# Endogenous peptides in leaves of wild-type Arabidopsis thaliana Col-0 plants

Native peptides were extracted with acidified acetone from leaves of 6-week-old wild-type Arabidopsis thaliana (Col-0) plants grown under short days. They were purified by cation exchange and C18 cleanup and identified without specifying a protease. Each peptide is assigned to its parent protein, so the list describes which proteins are the main sources of free peptides in the leaf.

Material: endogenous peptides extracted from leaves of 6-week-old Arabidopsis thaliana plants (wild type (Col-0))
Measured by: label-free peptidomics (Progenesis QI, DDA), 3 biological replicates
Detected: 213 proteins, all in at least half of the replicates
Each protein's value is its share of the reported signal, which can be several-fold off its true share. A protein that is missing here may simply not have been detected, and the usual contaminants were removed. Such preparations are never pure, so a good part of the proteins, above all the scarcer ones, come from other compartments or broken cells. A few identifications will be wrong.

ERD14 – Dehydrin ERD14  30%
rbcL – Ribulose bisphosphate carboxylase large chain  7.8%, known location: plastid and chloroplast
KIN2 – Stress-induced protein KIN2  6.6%
At1g13930 – Nodulin-related protein 2  6.6%
PSBQ2 – Oxygen-evolving enhancer protein 3-2, chloroplastic  6%, known location: plastid and chloroplast
AtTKL1 – Transketolase  5.3%
PSBY – Photosystem II reaction center proteins PsbY, chloroplastic  2%, known location: plastid and chloroplast
RPL40A – Ubiquitin-ribosomal protein eL40z fusion protein  2%, known location: cytoplasm and nucleus
psaA – Photosystem I P700 chlorophyll a apoprotein A1  1.7%, known location: plastid and chloroplast
PGK1 – Phosphoglycerate kinase 1, chloroplastic  1.5%, known location: plastid and chloroplast
F13I12.120 – Thylakoid soluble phosphoprotein  1.4%
OEP6 – At3g63160  1.2%
PSBQ1 – Oxygen-evolving enhancer protein 3-1, chloroplastic  1.1%, known location: plastid and chloroplast
SBT1.7 – Subtilisin-like protease SBT1.7  1.1%, known location: secreted and cell wall
RPS2C – Small ribosomal subunit protein uS5x  0.94%
At2g23120 – Expressed protein  0.86%
LEA26 – At2g44060  0.83%
RTNLB1 – Reticulon-like protein B1  0.69%, known location: endoplasmic reticulum and cell membrane
atpB – ATP synthase subunit beta, chloroplastic  0.65%, known location: plastid and chloroplast
KIN1 – Stress-induced protein KIN1  0.61%
PSBO1 – Oxygen-evolving enhancer protein 1-1, chloroplastic  0.61%, known location: plastid and chloroplast
BCA1 – Beta carbonic anhydrase 1, chloroplastic  0.61%, known location: plastid and chloroplast
At3g03150 – At3g03150  0.59%
SBT1.8 – Subtilisin-like protease SBT1.8  0.57%, known location: secreted
psaD1 – Photosystem I reaction center subunit II-1, chloroplastic  0.57%, known location: plastid and chloroplast
atpA – ATP synthase subunit alpha, chloroplastic  0.53%, known location: plastid and chloroplast
PIP1-3 – Aquaporin PIP1-3  0.52%, known location: cell membrane
PIP2-1 – Aquaporin PIP2-1  0.51%, known location: cell membrane
Lhb1B2 – Chlorophyll a-b binding protein, chloroplastic  0.51%
RPS15D – Small ribosomal subunit protein uS19x  0.48%, known location: cytoplasm
RPS11B – Small ribosomal subunit protein uS17y  0.45%, known location: cytoplasm
HIRD11 – Dehydrin HIRD11  0.42%, known location: cytoplasm and nucleus
psbD – Photosystem II D2 protein  0.4%, known location: plastid and chloroplast
CCT1 – T-complex protein 1 subunit alpha  0.39%, known location: cytoplasm
LHCA3 – Photosystem I chlorophyll a/b-binding protein 3-1, chloroplastic  0.37%, known location: plastid and chloroplast
At2g21530 – At2g21530  0.37%
psbK – Photosystem II reaction center protein K  0.36%, known location: plastid and chloroplast
PTAC16 – Protein PLASTID TRANSCRIPTIONALLY ACTIVE 16, chloroplastic  0.35%, known location: plastid and chloroplast
ERD10 – Dehydrin family protein  0.34%
PSBO2 – Oxygen-evolving enhancer protein 1-2, chloroplastic  0.33%, known location: plastid and chloroplast
AMC4 – Metacaspase-4  0.31%, known location: cytoplasm and cytosol
EIF4A1 – Eukaryotic translation initiation factor 4A1  0.31%
COR47 – Dehydrin COR47  0.29%
psbH – Photosystem II reaction center protein H  0.28%, known location: plastid and chloroplast
PSRP6 – Plastid-specific 50S ribosomal protein 6  0.28%
RPS24B – Small ribosomal subunit protein eS24y  0.26%
At5g28840 – GDP-mannose 3,5-epimerase  0.25%
MEE59 – AT4g37300/C7A10_60  0.24%
HOP2 – Hsp70-Hsp90 organizing protein 2  0.23%, known location: cytoplasm and nucleus
LHCA2 – Photosystem I chlorophyll a/b-binding protein 2, chloroplastic  0.23%, known location: plastid and chloroplast
psbL – Photosystem II reaction center protein L  0.22%, known location: plastid and chloroplast
COR15A – Protein COLD-REGULATED 15A, chloroplastic  0.21%, known location: plastid and chloroplast
CCH – Copper transport protein CCH  0.19%
CYS1 – Cysteine proteinase inhibitor 1  0.19%
RPS30A – Small ribosomal subunit protein eS30z/eS30y/eS30x  0.19%
UBC11 – Ubiquitin-conjugating enzyme E2 11  0.19%
RPS19A – Small ribosomal subunit protein eS19z  0.18%
RCA – Ribulose bisphosphate carboxylase/oxygenase activase, chloroplastic  0.17%, known location: plastid and chloroplast
EIF4A-2 – RNA helicase  0.16%
At3g61260 – Uncharacterized protein At3g61260  0.16%, known location: cell membrane
ELF5A-2 – Eukaryotic translation initiation factor 5A-2  0.15%, known location: cytoplasm and nucleus
RACK1A – Small ribosomal subunit protein RACK1z  0.15%, known location: cytoplasm and nucleus
GLDP1 – Glycine dehydrogenase (decarboxylating) 1, mitochondrial  0.15%, known location: mitochondrion
PSBR – Photosystem II 10 kDa polypeptide, chloroplastic  0.14%, known location: plastid and chloroplast
A1 – Elongation factor 1-alpha 1  0.12%, known location: cytoplasm
HHL1 – Protein HHL1, chloroplastic  0.12%, known location: plastid and chloroplast
At1g56190 – Phosphoglycerate kinase 2, chloroplastic  0.12%, known location: plastid and chloroplast
CPN10 – 10 kDa chaperonin, mitochondrial  0.12%, known location: mitochondrion
LPD1 – Dihydrolipoyl dehydrogenase 1, mitochondrial  0.12%, known location: mitochondrion
PATL1 – Patellin-1  0.12%, known location: membrane and cytoplasm
BTF3 – Basic transcription factor 3  0.12%
GLN2 – Glutamine synthetase, chloroplastic/mitochondrial  0.11%, known location: plastid and chloroplast
At5g59870 – Probable histone H2A.7  0.11%, known location: nucleus and chromosome
GAPA1 – Glyceraldehyde-3-phosphate dehydrogenase GAPA1, chloroplastic  0.11%, known location: plastid and chloroplast
OEP161 – Outer envelope pore protein 16-1, chloroplastic  0.11%, known location: plastid and chloroplast
RPS23B – Small ribosomal subunit protein uS12y  0.11%
CP12-2 – Calvin cycle protein CP12-2, chloroplastic  0.1%, known location: plastid and chloroplast
GAPB – Glyceraldehyde-3-phosphate dehydrogenase GAPB, chloroplastic  0.1%, known location: plastid and chloroplast
MNA5.1 – LMBR1-like membrane protein  0.1%
RPL18B – Large ribosomal subunit protein eL18y  0.1%, known location: cytoplasm
PCAP1 – Plasma membrane-associated cation-binding protein 1  0.099%, known location: cell membrane and cytoplasm
At4g02450 – HSP20-like chaperones superfamily protein  0.098%
GAPA2 – Glyceraldehyde-3-phosphate dehydrogenase GAPA2, chloroplastic  0.098%, known location: plastid and chloroplast
PSRP5 – Large ribosomal subunit protein cL37  0.093%, known location: plastid and chloroplast
CAS – Calcium sensing receptor, chloroplastic  0.083%, known location: plastid and chloroplast
CPN60B1 – Chaperonin 60 subunit beta 1, chloroplastic  0.077%, known location: plastid and chloroplast
At1g73230 – Nascent polypeptide-associated complex subunit beta  0.077%
At2g14880 – Expressed protein  0.076%
RPS19C – Small ribosomal subunit protein eS19x  0.074%
THF1 – Protein THYLAKOID FORMATION 1, chloroplastic  0.07%, known location: plastid and chloroplast
At5g36230 – ARM repeat superfamily protein  0.066%
LHCB5 – Chlorophyll a-b binding protein CP26, chloroplastic  0.064%, known location: plastid and chloroplast
RPL19A – Large ribosomal subunit protein eL19x  0.063%
RPS21C – Small ribosomal subunit protein eS21y  0.062%
PHS2 – Alpha-glucan phosphorylase 2, cytosolic  0.062%, known location: cytoplasm
RTNLB2 – Reticulon-like protein B2  0.061%, known location: endoplasmic reticulum
PIP2B – Plasma membrane intrinsic protein 2  0.061%
At3g12345 – FKBP-type peptidyl-prolyl cis-trans isomerase  0.06%
AKR2 – Ankyrin repeat-containing protein 2  0.059%
RPL1 – Large ribosomal subunit protein uL1c  0.058%, known location: plastid and chloroplast
COR15B – Protein COLD-REGULATED 15B, chloroplastic  0.056%, known location: plastid and chloroplast
FBA8 – Fructose-bisphosphate aldolase 8, cytosolic  0.055%, known location: cytoplasm and cytosol
RPS10 – Small ribosomal subunit protein uS10c  0.055%, known location: plastid and chloroplast
At2g35410 – Putative chloroplast RNA binding protein  0.055%
RPS2A – Small ribosomal subunit protein uS5z  0.053%
CP12-1 – Calvin cycle protein CP12-1, chloroplastic  0.049%, known location: plastid and chloroplast
RPS14A – Small ribosomal subunit protein uS11z  0.048%, known location: cytoplasm
At1g57720 – Probable elongation factor 1-gamma 2  0.047%
SPDSYN2 – Spermidine synthase 2  0.047%
RPS6A – Small ribosomal subunit protein eS6z  0.047%
At4g33625 – Vacuole protein  0.045%
DBP – Remorin  0.045%
psbJ – Photosystem II reaction center protein J  0.044%, known location: plastid and chloroplast
At1g52740 – Probable histone H2A variant 3  0.044%, known location: nucleus and chromosome
CCP1 – AT2G34560 protein  0.041%
PSAE1 – Photosystem I reaction center subunit IV A, chloroplastic  0.04%, known location: plastid and chloroplast
petD – Cytochrome b6-f complex subunit 4  0.039%, known location: plastid and chloroplast
ACT2 – Actin-2  0.039%, known location: cytoplasm and cytoskeleton
ATPD – ATP synthase subunit delta, chloroplastic  0.038%, known location: plastid and chloroplast
RPS28A – Small ribosomal subunit protein eS28z/eS28y  0.037%
At1g63210 – Transcription elongation factor SPT6-like  0.036%, known location: nucleus
HSP90-4 – Heat shock protein 90-4  0.035%, known location: cytoplasm
THFS – Formate--tetrahydrofolate ligase  0.033%
PSB27-1 – Photosystem II repair protein PSB27-H1, chloroplastic  0.033%, known location: plastid and chloroplast
RPS17B – Small ribosomal subunit protein eS17y  0.033%
GSL-OH – Probable 2-oxoacid dependent dioxygenase  0.032%
rps5 – Small ribosomal subunit protein uS5c  0.031%, known location: plastid and chloroplast
APX1 – Ascorbate peroxidase 1  0.031%
CCT4 – T-complex protein 1 subunit delta  0.029%, known location: cytoplasm
PPA1 – Soluble inorganic pyrophosphatase 1  0.028%, known location: cytoplasm
RPL13 – Large ribosomal subunit protein uL13c  0.026%, known location: plastid and chloroplast
TFCB – Tubulin-folding cofactor B  0.026%, known location: cytoplasm
PSBX – Expressed protein  0.026%
At2g30620 – Histone H1.2  0.025%, known location: nucleus and chromosome
RPS3AA – Small ribosomal subunit protein eS1z  0.025%, known location: cytoplasm
FOLD2 – Bifunctional protein FolD 2  0.025%
CCT6B – T-complex protein 1 subunit zeta 2  0.024%, known location: cytoplasm
ACO4 – 1-aminocyclopropane-1-carboxylate oxidase 4  0.024%
PIN1 – Peptidyl-prolyl cis-trans isomerase Pin1  0.023%
At5g58620 – Zinc finger CCCH domain-containing protein 66  0.023%
PSRP2 – Small ribosomal subunit protein cS22  0.022%, known location: plastid and chloroplast
RPL28A – Large ribosomal subunit protein eL28z  0.022%, known location: cytoplasm and nucleus
At4g27230 – Probable histone H2A.3  0.022%, known location: nucleus and chromosome
PIP2-3 – Aquaporin PIP2-3  0.022%, known location: cell membrane
STR16 – Thiosulfate sulfurtransferase 16, chloroplastic  0.022%, known location: plastid and chloroplast
PORB – Protochlorophyllide reductase B, chloroplastic  0.021%, known location: plastid and chloroplast
CCaP1 – Cytosolic calcium-binding protein 1  0.021%, known location: cytoplasm and cytosol
GAPC2 – Glyceraldehyde-3-phosphate dehydrogenase C2  0.021%
CSP41B – Chloroplast stem-loop binding protein of 41 kDa b, chloroplastic  0.019%, known location: plastid and chloroplast
ATX1 – Copper transport protein ATX1  0.019%, known location: cytoplasm and cytosol
FBA6 – Fructose-bisphosphate aldolase 6, cytosolic  0.019%, known location: cytoplasm and cytosol
CURT1A – Protein CURVATURE THYLAKOID 1A, chloroplastic  0.018%, known location: plastid and chloroplast
BOLA1 – Protein BOLA1, chloroplastic  0.017%, known location: plastid and chloroplast
At1g21500 – F24J8.11 protein  0.016%
HSP90-7 – Endoplasmin homolog  0.016%, known location: endoplasmic reticulum
ASN2 – Asparagine synthetase [glutamine-hydrolyzing] 2  0.015%
CRK10 – Cysteine-rich receptor-like protein kinase 10  0.014%, known location: membrane
TUFA – Elongation factor Tu, chloroplastic  0.014%, known location: plastid and chloroplast
At1g11860 – Aminomethyltransferase  0.014%
ACT1 – Actin-1  0.014%, known location: cytoplasm and cytoskeleton
OASA1 – Cysteine synthase 1  0.013%, known location: cytoplasm
RPL9B – Large ribosomal subunit protein uL6z/uL6y  0.012%
SAHH2 – Adenosylhomocysteinase 2  0.012%
RPL5 – Large ribosomal subunit protein uL5c  0.012%, known location: plastid and chloroplast
MUF9.9 – Protein transport protein Sec61 subunit beta  0.011%
RPS3AB – Small ribosomal subunit protein eS1y  0.011%, known location: cytoplasm
PSB27-2 – Photosystem II D1 precursor processing protein PSB27-H2, chloroplastic  0.011%, known location: plastid and chloroplast
RPL31 – Large ribosomal subunit protein bL31c  0.011%, known location: plastid and chloroplast
PRL1 – Protein pleiotropic regulatory locus 1  0.01%, known location: nucleus
At5g16150 – Plastidic glucose transporter 4  0.01%, known location: plastid and chloroplast
AVP1 – Inorganic H pyrophosphatase family protein  0.0096%
psbB – Photosystem II CP47 reaction center protein  0.0095%, known location: plastid and chloroplast
RPN6 – 26S proteasome non-ATPase regulatory subunit 11 homolog  0.0088%
At3g54130 – Ataxin-3 homolog  0.0079%, known location: nucleus
IMPA1 – Importin subunit alpha-1  0.0074%, known location: nucleus
RPS17C – Small ribosomal subunit protein eS17x  0.0073%
CYS6 – Cysteine proteinase inhibitor 6  0.0073%, known location: secreted
RANBP1A – Ran-binding protein 1 homolog a  0.0073%, known location: nucleus and nuclear pore complex
F1P2.100 – RING/FYVE/PHD zinc finger superfamily protein  0.0071%
CDS1 – Phosphatidate cytidylyltransferase 1  0.0071%, known location: membrane
CBC2 – Serine/threonine-protein kinase 52  0.0064%, known location: cytoplasm and cytosol
At5g03660 – Transcriptional activator (DUF662)  0.0064%
At1g66530 – Arginine--tRNA ligase, cytoplasmic  0.0063%, known location: cytoplasm and cytosol
NIT1 – Nitrilase 1  0.006%
CPN60A1 – Chaperonin 60 subunit alpha 1, chloroplastic  0.0056%, known location: plastid and chloroplast
ACIP1 – Ankyrin repeat 30A-like protein (DUF662)  0.0055%
SHM4 – Serine hydroxymethyltransferase 4  0.0049%, known location: cytoplasm
RBG5 – Glycine-rich RNA-binding protein 5, mitochondrial  0.0046%, known location: mitochondrion
At5g59910 – Histone H2B.11  0.0046%, known location: nucleus and chromosome
rps7-A – Small ribosomal subunit protein uS7cz/uS7cy  0.0045%, known location: plastid and chloroplast
CYP18-3 – Peptidyl-prolyl cis-trans isomerase CYP18-3  0.0043%, known location: cytoplasm
VAR2 – FtsH extracellular protease family  0.0042%
DAC – AT3g17930/MEB5_15  0.004%
EMB1241 – GrpE protein homolog  0.004%
RPS13 – Small ribosomal subunit protein uS13c  0.0037%, known location: plastid and chloroplast
GSA1 – Glutamate-1-semialdehyde 2,1-aminomutase 1, chloroplastic  0.0036%, known location: plastid and chloroplast
PDX13 – Pyridoxal 5'-phosphate synthase subunit PDX1.3  0.0034%, known location: cytoplasm and cell membrane
At2g33845 – Expressed protein  0.0033%, seen in 2 of 3
EMB1027 – Arginine--tRNA ligase, chloroplastic/mitochondrial  0.0029%, known location: plastid and chloroplast
At3g47520 – Malate dehydrogenase, chloroplastic  0.0025%, known location: plastid and chloroplast
At4g39200 – 40S ribosomal protein S25  0.0024%
RPP0C – Large ribosomal subunit protein uL10x  0.0022%
rps18 – Small ribosomal subunit protein bS18c  0.002%, known location: plastid and chloroplast
CHLI1 – Magnesium-chelatase subunit ChlI-1, chloroplastic  0.0018%, known location: plastid and chloroplast
PUX2 – Plant UBX domain-containing protein 2  0.0014%, known location: membrane
RPL24A – Large ribosomal subunit protein eL24z  0.0011%
PETs – Polyprotein of EF-Ts, chloroplastic  0.0011%, known location: plastid and chloroplast
NEET – CDGSH iron-sulfur domain-containing protein NEET  0.00082%, known location: plastid and chloroplast
GHS1 – Ribosomal protein S21 family protein  0.00077%, seen in 2 of 3
RPL37C – Large ribosomal subunit protein eL37x  0.00043%
MS1 – 5-methyltetrahydropteroyltriglutamate--homocysteine methyltransferase 1  0.0004%, known location: cytoplasm and cytosol
SDR2b – Short-chain dehydrogenase/reductase 2b  0.00038%
PORC – Protochlorophyllide reductase C, chloroplastic  0.000058%, known location: plastid and chloroplast

The dehydrin ERD14, the Rubisco large subunit, the stress protein KIN2, and oxygen-evolving complex subunits are among the strongest peptide sources. Photosystem, ATP synthase and ribosomal proteins follow. Values are each protein's share of the total peptide signal, not absolute amounts. Ranks reflect how much peptide each protein releases, not how abundant the intact protein is.